**DG 20:4_18:0**

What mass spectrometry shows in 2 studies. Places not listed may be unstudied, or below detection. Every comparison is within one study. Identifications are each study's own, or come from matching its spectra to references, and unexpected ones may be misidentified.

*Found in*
* U2OS cells (Homo sapiens) — 1 study
* liver (Mus musculus) — 1 study
* brain (Mus musculus) — 1 study